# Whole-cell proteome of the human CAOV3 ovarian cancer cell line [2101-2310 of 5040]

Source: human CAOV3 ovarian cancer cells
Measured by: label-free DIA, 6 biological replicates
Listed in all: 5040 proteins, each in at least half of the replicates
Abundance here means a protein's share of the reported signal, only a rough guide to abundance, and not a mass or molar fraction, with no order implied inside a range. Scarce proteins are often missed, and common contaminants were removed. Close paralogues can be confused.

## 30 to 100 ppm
{"Symbol": "AAAS", "Protein id": "Q9NRG9", "Name": "Aladin"}
{"Symbol": "AAMDC", "Protein id": "Q9H7C9", "Name": "Mth938 domain-containing protein"}
{"Symbol": "AARS2", "Protein id": "Q5JTZ9", "Name": "Alanine--tRNA ligase, mitochondrial"}
{"Symbol": "ACADSB", "Protein id": "P45954", "Name": "Short/branched chain specific acyl-CoA dehydrogenase, mitochondrial"}
{"Symbol": "ACSF2", "Protein id": "Q96CM8", "Name": "Medium-chain acyl-CoA ligase ACSF2, mitochondrial"}
{"Symbol": "ACSL1", "Protein id": "P33121", "Name": "Long-chain-fatty-acid--CoA ligase 1"}
{"Symbol": "ACSL4", "Protein id": "O60488", "Name": "Long-chain-fatty-acid--CoA ligase 4"}
{"Symbol": "ACSS2", "Protein id": "Q9NR19", "Name": "Acetyl-coenzyme A synthetase, cytoplasmic"}
{"Symbol": "ALG8", "Protein id": "Q9BVK2", "Name": "Dolichyl pyrophosphate Glc1Man9GlcNAc2 alpha-1,3-glucosyltransferase"}
{"Symbol": "AMPH", "Protein id": "P49418", "Name": "Amphiphysin"}
{"Symbol": "AP1M2", "Protein id": "Q9Y6Q5", "Name": "AP-1 complex subunit mu-2"}
{"Symbol": "AP1S1", "Protein id": "P61966", "Name": "AP-1 complex subunit sigma-1A"}
{"Symbol": "AP2S1", "Protein id": "P53680", "Name": "AP-2 complex subunit sigma"}
{"Symbol": "AP3D1", "Protein id": "O14617", "Name": "AP-3 complex subunit delta-1"}
{"Symbol": "AQP5", "Protein id": "P55064", "Name": "Aquaporin-5"}
{"Symbol": "ARFGEF1", "Protein id": "Q9Y6D6", "Name": "Brefeldin A-inhibited guanine nucleotide-exchange protein 1"}
{"Symbol": "ARK2N", "Protein id": "Q96B23", "Name": "Protein ARK2N"}
{"Symbol": "ARMC1", "Protein id": "Q9NVT9", "Name": "Armadillo repeat-containing protein 1"}
{"Symbol": "ARMC10", "Protein id": "Q8N2F6", "Name": "Armadillo repeat-containing protein 10"}
{"Symbol": "ARMCX3", "Protein id": "Q9UH62", "Name": "Armadillo repeat-containing X-linked protein 3"}
{"Symbol": "ASPH", "Protein id": "Q12797", "Name": "Aspartyl/asparaginyl beta-hydroxylase"}
{"Symbol": "ATP13A1", "Protein id": "Q9HD20", "Name": "Endoplasmic reticulum transmembrane helix translocase"}
{"Symbol": "AXL", "Protein id": "P30530", "Name": "Tyrosine-protein kinase receptor UFO"}
{"Symbol": "BCAT2", "Protein id": "O15382", "Name": "Branched-chain-amino-acid aminotransferase, mitochondrial"}
{"Symbol": "BCCIP", "Protein id": "Q9P287", "Name": "BRCA2 and CDKN1A-interacting protein"}
{"Symbol": "BMS1", "Protein id": "Q14692", "Name": "Ribosome biogenesis protein BMS1 homolog"}
{"Symbol": "BOP1", "Protein id": "Q14137", "Name": "Ribosome biogenesis protein BOP1"}
{"Symbol": "BTF3L4", "Protein id": "Q96K17", "Name": "Transcription factor BTF3 homolog 4"}
{"Symbol": "C11orf68", "Protein id": "Q9H3H3", "Name": "UPF0696 protein C11orf68"}
{"Symbol": "C8orf82", "Protein id": "Q6P1X6", "Name": "UPF0598 protein C8orf82"}
{"Symbol": "CARHSP1", "Protein id": "Q9Y2V2", "Name": "Calcium-regulated heat-stable protein 1"}
{"Symbol": "CARS2", "Protein id": "Q9HA77", "Name": "Probable cysteine--tRNA ligase, mitochondrial"}
{"Symbol": "CCDC134", "Protein id": "Q9H6E4", "Name": "Coiled-coil domain-containing protein 134"}
{"Symbol": "CCDC9", "Protein id": "Q9Y3X0", "Name": "Coiled-coil domain-containing protein 9"}
{"Symbol": "CD151", "Protein id": "P48509", "Name": "CD151 antigen"}
{"Symbol": "CD44", "Protein id": "P16070", "Name": "CD44 antigen"}
{"Symbol": "CD74", "Protein id": "P04233", "Name": "HLA class II histocompatibility antigen gamma chain"}
{"Symbol": "CEP131", "Protein id": "Q9UPN4", "Name": "Centrosomal protein of 131 kDa"}
{"Symbol": "CHCHD2", "Protein id": "Q9Y6H1", "Name": "Coiled-coil-helix-coiled-coil-helix domain-containing protein 2"}
{"Symbol": "CHMP2A", "Protein id": "O43633", "Name": "Charged multivesicular body protein 2a"}
{"Symbol": "CLASP1", "Protein id": "Q7Z460", "Name": "CLIP-associating protein 1"}
{"Symbol": "CMTR1", "Protein id": "Q8N1G2", "Name": "Cap-specific mRNA (nucleoside-2'-O-)-methyltransferase 1"}
{"Symbol": "COA4", "Protein id": "Q9NYJ1", "Name": "Cytochrome c oxidase assembly factor 4 homolog, mitochondrial"}
{"Symbol": "COPS3", "Protein id": "Q9UNS2", "Name": "COP9 signalosome complex subunit 3"}
{"Symbol": "CTPS2", "Protein id": "Q9NRF8", "Name": "CTP synthase 2"}
{"Symbol": "CTSA", "Protein id": "P10619", "Name": "Lysosomal protective protein"}
{"Symbol": "CUL2", "Protein id": "Q13617", "Name": "Cullin-2"}
{"Symbol": "CUL4B", "Protein id": "Q13620", "Name": "Cullin-4B"}
{"Symbol": "CYB5R2", "Protein id": "Q6BCY4", "Name": "NADH-cytochrome b5 reductase 2"}
{"Symbol": "DCTN4", "Protein id": "Q9UJW0", "Name": "Dynactin subunit 4"}
{"Symbol": "DDX56", "Protein id": "Q9NY93", "Name": "Probable ATP-dependent RNA helicase DDX56"}
{"Symbol": "DNAJB6", "Protein id": "O75190", "Name": "DnaJ homolog subfamily B member 6"}
{"Symbol": "DOCK7", "Protein id": "Q96N67", "Name": "Dedicator of cytokinesis protein 7"}
{"Symbol": "DUSP3", "Protein id": "P51452", "Name": "Dual specificity protein phosphatase 3"}
{"Symbol": "DVL2", "Protein id": "O14641", "Name": "Segment polarity protein dishevelled homolog DVL-2"}
{"Symbol": "EDC4", "Protein id": "Q6P2E9", "Name": "Enhancer of mRNA-decapping protein 4"}
{"Symbol": "EFL1", "Protein id": "Q7Z2Z2", "Name": "Elongation factor-like GTPase 1"}
{"Symbol": "ELOC", "Protein id": "Q15369", "Name": "Elongin-C"}
{"Symbol": "ERCC3", "Protein id": "P19447", "Name": "General transcription and DNA repair factor IIH helicase/translocase subunit XPB"}
{"Symbol": "FADS1", "Protein id": "O60427", "Name": "Acyl-CoA (8-3)-desaturase"}
{"Symbol": "FAF1", "Protein id": "Q9UNN5", "Name": "FAS-associated factor 1"}
{"Symbol": "FAM91A1", "Protein id": "Q658Y4", "Name": "Protein FAM91A1"}
{"Symbol": "FHOD1", "Protein id": "Q9Y613", "Name": "FH1/FH2 domain-containing protein 1"}
{"Symbol": "FMR1", "Protein id": "Q06787", "Name": "Fragile X messenger ribonucleoprotein 1"}
{"Symbol": "GATM", "Protein id": "P50440", "Name": "Glycine amidinotransferase, mitochondrial"}
{"Symbol": "GLRX", "Protein id": "P35754", "Name": "Glutaredoxin-1"}
{"Symbol": "GMFB", "Protein id": "P60983", "Name": "Glia maturation factor beta"}
{"Symbol": "GMPR2", "Protein id": "Q9P2T1", "Name": "GMP reductase 2"}
{"Symbol": "GNL2", "Protein id": "Q13823", "Name": "Nucleolar GTP-binding protein 2"}
{"Symbol": "GOLGA3", "Protein id": "Q08378", "Name": "Golgin subfamily A member 3"}
{"Symbol": "GOLGA5", "Protein id": "Q8TBA6", "Name": "Golgin subfamily A member 5"}
{"Symbol": "GSTM3", "Protein id": "P21266", "Name": "Glutathione S-transferase Mu 3"}
{"Symbol": "GUK1", "Protein id": "Q16774", "Name": "Guanylate kinase"}
{"Symbol": "HLA-H", "Protein id": "P01893", "Name": "Putative HLA class I histocompatibility antigen, alpha chain H"}
{"Symbol": "HMGCL", "Protein id": "P35914", "Name": "Hydroxymethylglutaryl-CoA lyase, mitochondrial"}
{"Symbol": "HSD17B12", "Protein id": "Q53GQ0", "Name": "Very-long-chain 3-oxoacyl-CoA reductase"}
{"Symbol": "HYPK", "Protein id": "Q9NX55", "Name": "Huntingtin-interacting protein K"}
{"Symbol": "IFT25", "Protein id": "Q9Y547", "Name": "Intraflagellar transport protein 25 homolog"}
{"Symbol": "ILK", "Protein id": "Q13418", "Name": "Scaffold protein ILK"}
{"Symbol": "IRF3", "Protein id": "Q14653", "Name": "Interferon regulatory factor 3"}
{"Symbol": "KIF2A", "Protein id": "O00139", "Name": "Kinesin-like protein KIF2A"}
{"Symbol": "KLC1", "Protein id": "Q07866", "Name": "Kinesin light chain 1"}
{"Symbol": "LAMA5", "Protein id": "O15230", "Name": "Laminin subunit alpha-5"}
{"Symbol": "LAMB1", "Protein id": "P07942", "Name": "Laminin subunit beta-1"}
{"Symbol": "LANCL2", "Protein id": "Q9NS86", "Name": "LanC-like protein 2"}
{"Symbol": "LAS1L", "Protein id": "Q9Y4W2", "Name": "Ribosomal biogenesis protein LAS1L"}
{"Symbol": "LMCD1", "Protein id": "Q9NZU5", "Name": "LIM and cysteine-rich domains protein 1"}
{"Symbol": "LRRC1", "Protein id": "Q9BTT6", "Name": "Leucine-rich repeat-containing protein 1"}
{"Symbol": "LSM12", "Protein id": "Q3MHD2", "Name": "Protein LSM12"}
{"Symbol": "LSM6", "Protein id": "P62312", "Name": "U6 snRNA-associated Sm-like protein LSm6"}
{"Symbol": "LYAR", "Protein id": "Q9NX58", "Name": "Cell growth-regulating nucleolar protein"}
{"Symbol": "MAD2L1", "Protein id": "Q13257", "Name": "Mitotic spindle assembly checkpoint protein MAD2A"}
{"Symbol": "MAP2K1", "Protein id": "Q02750", "Name": "Dual specificity mitogen-activated protein kinase kinase 1"}
{"Symbol": "MLF2", "Protein id": "Q15773", "Name": "Myeloid leukemia factor 2"}
{"Symbol": "MOB1B/MOB1A", "Protein id": "Q7L9L4", "Name": "MOB kinase activator 1B"}
{"Symbol": "MRPL22", "Protein id": "Q9NWU5", "Name": "Large ribosomal subunit protein uL22m"}
{"Symbol": "MRPL23", "Protein id": "Q16540", "Name": "Large ribosomal subunit protein uL23m"}
{"Symbol": "MRPL38", "Protein id": "Q96DV4", "Name": "Large ribosomal subunit protein mL38"}
{"Symbol": "MRPL49", "Protein id": "Q13405", "Name": "Large ribosomal subunit protein mL49"}
{"Symbol": "MRPS14", "Protein id": "O60783", "Name": "Small ribosomal subunit protein uS14m"}
{"Symbol": "MRPS22", "Protein id": "P82650", "Name": "Small ribosomal subunit protein mS22"}
{"Symbol": "MRPS6", "Protein id": "P82932", "Name": "Small ribosomal subunit protein bS6m"}
{"Symbol": "MTHFD1L", "Protein id": "Q6UB35", "Name": "Monofunctional C1-tetrahydrofolate synthase, mitochondrial"}
{"Symbol": "MTREX", "Protein id": "P42285", "Name": "Exosome RNA helicase MTR4"}
{"Symbol": "MTX2", "Protein id": "O75431", "Name": "Metaxin-2"}
{"Symbol": "NCBP2", "Protein id": "P52298", "Name": "Nuclear cap-binding protein subunit 2"}
{"Symbol": "NCOA5", "Protein id": "Q9HCD5", "Name": "Nuclear receptor coactivator 5"}
{"Symbol": "NDC1", "Protein id": "Q9BTX1", "Name": "Nucleoporin NDC1"}
{"Symbol": "NDUFB8", "Protein id": "O95169", "Name": "NADH dehydrogenase [ubiquinone] 1 beta subcomplex subunit 8, mitochondrial"}
{"Symbol": "NENF", "Protein id": "Q9UMX5", "Name": "Neudesin"}
{"Symbol": "NOC2L", "Protein id": "Q9Y3T9", "Name": "Nucleolar complex protein 2 homolog"}
{"Symbol": "NOL7", "Protein id": "Q9UMY1", "Name": "U3 small nucleolar RNA-associated protein NOL7"}
{"Symbol": "NOLC1", "Protein id": "Q14978", "Name": "Nucleolar and coiled-body phosphoprotein 1"}
{"Symbol": "NPC2", "Protein id": "P61916", "Name": "NPC intracellular cholesterol transporter 2"}
{"Symbol": "NSUN5", "Protein id": "Q96P11", "Name": "28S rRNA (cytosine-C(5))-methyltransferase"}
{"Symbol": "NUP188", "Protein id": "Q5SRE5", "Name": "Nucleoporin NUP188"}
{"Symbol": "NUP88", "Protein id": "Q99567", "Name": "Nuclear pore complex protein Nup88"}
{"Symbol": "NXF1", "Protein id": "Q9UBU9", "Name": "Nuclear RNA export factor 1"}
{"Symbol": "OGA", "Protein id": "O60502", "Name": "Protein O-GlcNAcase"}
{"Symbol": "OGFR", "Protein id": "Q9NZT2", "Name": "Opioid growth factor receptor"}
{"Symbol": "OSTF1", "Protein id": "Q92882", "Name": "Osteoclast-stimulating factor 1"}
{"Symbol": "PAM16", "Protein id": "Q9Y3D7", "Name": "Mitochondrial import inner membrane translocase subunit TIM16"}
{"Symbol": "PARVB/PARVA", "Protein id": "Q9HBI1", "Name": "Beta-parvin"}
{"Symbol": "PAX8", "Protein id": "Q06710", "Name": "Paired box protein Pax-8"}
{"Symbol": "PCBD2", "Protein id": "Q9H0N5", "Name": "Pterin-4-alpha-carbinolamine dehydratase 2"}
{"Symbol": "PDXDC1", "Protein id": "Q6P996", "Name": "Pyridoxal-dependent decarboxylase domain-containing protein 1"}
{"Symbol": "PEX14", "Protein id": "O75381", "Name": "Peroxisomal membrane protein PEX14"}
{"Symbol": "PFKL", "Protein id": "P17858", "Name": "ATP-dependent 6-phosphofructokinase, liver type"}
{"Symbol": "PGM2L1", "Protein id": "Q6PCE3", "Name": "Glucose 1,6-bisphosphate synthase"}
{"Symbol": "PI4K2A", "Protein id": "Q9BTU6", "Name": "Phosphatidylinositol 4-kinase type 2-alpha"}
{"Symbol": "PITHD1", "Protein id": "Q9GZP4", "Name": "PITH domain-containing protein 1"}
{"Symbol": "PITRM1", "Protein id": "Q5JRX3", "Name": "Presequence protease, mitochondrial"}
{"Symbol": "PKN2", "Protein id": "Q16513", "Name": "Serine/threonine-protein kinase N2"}
{"Symbol": "PLXNB2", "Protein id": "O15031", "Name": "Plexin-B2"}
{"Symbol": "PPME1", "Protein id": "Q9Y570", "Name": "Protein phosphatase methylesterase 1"}
{"Symbol": "PPP5C", "Protein id": "P53041", "Name": "Serine/threonine-protein phosphatase 5"}
{"Symbol": "PRPF38A", "Protein id": "Q8NAV1", "Name": "Pre-mRNA-splicing factor 38A"}
{"Symbol": "PRRC2A", "Protein id": "P48634", "Name": "Protein PRRC2A"}
{"Symbol": "PTGR1", "Protein id": "Q14914", "Name": "Prostaglandin reductase 1"}
{"Symbol": "PUS1", "Protein id": "Q9Y606", "Name": "Pseudouridylate synthase 1 homolog"}
{"Symbol": "RAB25", "Protein id": "P57735", "Name": "Ras-related protein Rab-25"}
{"Symbol": "RAB9A", "Protein id": "P51151", "Name": "Ras-related protein Rab-9A"}
{"Symbol": "RABAC1", "Protein id": "Q9UI14", "Name": "Prenylated Rab acceptor protein 1"}
{"Symbol": "RABEP2", "Protein id": "Q9H5N1", "Name": "Rab GTPase-binding effector protein 2"}
{"Symbol": "RABGGTA", "Protein id": "Q92696", "Name": "Geranylgeranyl transferase type-2 subunit alpha"}
{"Symbol": "RAD21", "Protein id": "O60216", "Name": "Double-strand-break repair protein rad21 homolog"}
{"Symbol": "RBM17", "Protein id": "Q96I25", "Name": "Splicing factor 45"}
{"Symbol": "RBM34", "Protein id": "P42696", "Name": "RNA-binding protein 34"}
{"Symbol": "RBM4", "Protein id": "Q9BWF3", "Name": "RNA-binding protein 4"}
{"Symbol": "RCL1", "Protein id": "Q9Y2P8", "Name": "RNA 3'-terminal phosphate cyclase-like protein"}
{"Symbol": "REEP6", "Protein id": "Q96HR9", "Name": "Receptor expression-enhancing protein 6"}
{"Symbol": "RHOF", "Protein id": "Q9HBH0", "Name": "Rho-related GTP-binding protein RhoF"}
{"Symbol": "RMDN3", "Protein id": "Q96TC7", "Name": "Regulator of microtubule dynamics protein 3"}
{"Symbol": "RPA3", "Protein id": "P35244", "Name": "Replication protein A 14 kDa subunit"}
{"Symbol": "RRS1", "Protein id": "Q15050", "Name": "Ribosome biogenesis regulatory protein homolog"}
{"Symbol": "S100A4", "Protein id": "P26447", "Name": "Protein S100-A4"}
{"Symbol": "SART1", "Protein id": "O43290", "Name": "U4/U6.U5 tri-snRNP-associated protein 1"}
{"Symbol": "SART3", "Protein id": "Q15020", "Name": "Spliceosome associated factor 3, U4/U6 recycling protein"}
{"Symbol": "SCAMP4", "Protein id": "Q969E2", "Name": "Secretory carrier-associated membrane protein 4"}
{"Symbol": "SDF2L1", "Protein id": "Q9HCN8", "Name": "Stromal cell-derived factor 2-like protein 1"}
{"Symbol": "SF3A3", "Protein id": "Q12874", "Name": "Splicing factor 3A subunit 3"}
{"Symbol": "SGPL1", "Protein id": "O95470", "Name": "Sphingosine-1-phosphate lyase 1"}
{"Symbol": "SH3GLB1", "Protein id": "Q9Y371", "Name": "Endophilin-B1"}
{"Symbol": "SKIC3", "Protein id": "Q6PGP7", "Name": "Superkiller complex protein 3"}
{"Symbol": "SLC12A2", "Protein id": "P55011", "Name": "Solute carrier family 12 member 2"}
{"Symbol": "SLC1A4", "Protein id": "P43007", "Name": "Neutral amino acid transporter A"}
{"Symbol": "SLC30A7", "Protein id": "Q8NEW0", "Name": "Zinc transporter 7"}
{"Symbol": "SMAP1", "Protein id": "Q8IYB5", "Name": "Stromal membrane-associated protein 1"}
{"Symbol": "SMPD4", "Protein id": "Q9NXE4", "Name": "Sphingomyelin phosphodiesterase 4"}
{"Symbol": "SNX17", "Protein id": "Q15036", "Name": "Sorting nexin-17"}
{"Symbol": "SPR", "Protein id": "P35270", "Name": "Sepiapterin reductase"}
{"Symbol": "SRP54", "Protein id": "P61011", "Name": "Signal recognition particle subunit SRP54"}
{"Symbol": "STAU1", "Protein id": "O95793", "Name": "Double-stranded RNA-binding protein Staufen homolog 1"}
{"Symbol": "STOM", "Protein id": "P27105", "Name": "Stomatin"}
{"Symbol": "STRBP", "Protein id": "Q96SI9", "Name": "Spermatid perinuclear RNA-binding protein"}
{"Symbol": "STXBP2", "Protein id": "Q15833", "Name": "Syntaxin-binding protein 2"}
{"Symbol": "SUGP2", "Protein id": "Q8IX01", "Name": "SURP and G-patch domain-containing protein 2"}
{"Symbol": "SUPV3L1", "Protein id": "Q8IYB8", "Name": "ATP-dependent RNA helicase SUPV3L1, mitochondrial"}
{"Symbol": "TBCE", "Protein id": "Q15813", "Name": "Tubulin-specific chaperone E"}
{"Symbol": "TBL2", "Protein id": "Q9Y4P3", "Name": "Transducin beta-like protein 2"}
{"Symbol": "TIMM13", "Protein id": "Q9Y5L4", "Name": "Mitochondrial import inner membrane translocase subunit Tim13"}
{"Symbol": "TJP2", "Protein id": "Q9UDY2", "Name": "Tight junction protein 2"}
{"Symbol": "TMED2", "Protein id": "Q15363", "Name": "Transmembrane emp24 domain-containing protein 2"}
{"Symbol": "TMT1A", "Protein id": "Q9H8H3", "Name": "Thiol S-methyltransferase TMT1A"}
{"Symbol": "TPBG", "Protein id": "Q13641", "Name": "Trophoblast glycoprotein"}
{"Symbol": "TPD52L1", "Protein id": "Q16890", "Name": "Tumor protein D53"}
{"Symbol": "TSFM", "Protein id": "P43897", "Name": "Elongation factor Ts, mitochondrial"}
{"Symbol": "TTC4", "Protein id": "O95801", "Name": "Tetratricopeptide repeat protein 4"}
{"Symbol": "TXLNA", "Protein id": "P40222", "Name": "Alpha-taxilin"}
{"Symbol": "UBE2E1/UBE2E2", "Protein id": "P51965", "Name": "Ubiquitin-conjugating enzyme E2 E1"}
{"Symbol": "UBE2H", "Protein id": "P62256", "Name": "Ubiquitin-conjugating enzyme E2 H"}
{"Symbol": "UBE2Q1", "Protein id": "Q7Z7E8", "Name": "Ubiquitin-conjugating enzyme E2 Q1"}
{"Symbol": "UFL1", "Protein id": "O94874", "Name": "E3 UFM1-protein ligase 1"}
{"Symbol": "UFM1", "Protein id": "P61960", "Name": "Ubiquitin-fold modifier 1"}
{"Symbol": "USE1", "Protein id": "Q9NZ43", "Name": "Vesicle transport protein USE1"}
{"Symbol": "USP7", "Protein id": "Q93009", "Name": "Ubiquitin carboxyl-terminal hydrolase 7"}
{"Symbol": "VKORC1", "Protein id": "Q9BQB6", "Name": "Vitamin K epoxide reductase complex subunit 1"}
{"Symbol": "VKORC1L1", "Protein id": "Q8N0U8", "Name": "Vitamin K epoxide reductase complex subunit 1-like protein 1"}
{"Symbol": "VPS16", "Protein id": "Q9H269", "Name": "Vacuolar protein sorting-associated protein 16 homolog"}
{"Symbol": "VPS39", "Protein id": "Q96JC1", "Name": "Vam6/Vps39-like protein"}
{"Symbol": "VPS45", "Protein id": "Q9NRW7", "Name": "Vacuolar protein sorting-associated protein 45"}
{"Symbol": "WDR36", "Protein id": "Q8NI36", "Name": "WD repeat-containing protein 36"}
{"Symbol": "WFS1", "Protein id": "O76024", "Name": "Wolframin"}
{"Symbol": "WNK1", "Protein id": "Q9H4A3", "Name": "Serine/threonine-protein kinase WNK1"}
{"Symbol": "XPNPEP1", "Protein id": "Q9NQW7", "Name": "Xaa-Pro aminopeptidase 1"}
{"Symbol": "YIF1A", "Protein id": "O95070", "Name": "Protein YIF1A"}
{"Symbol": "YIF1B", "Protein id": "Q5BJH7", "Name": "Protein YIF1B"}
{"Symbol": "ZFR", "Protein id": "Q96KR1", "Name": "Zinc finger RNA-binding protein"}
{"Symbol": "ZMPSTE24", "Protein id": "O75844", "Name": "CAAX prenyl protease 1 homolog"}
{"Symbol": "ZNF638", "Protein id": "Q14966", "Name": "Zinc finger protein 638"}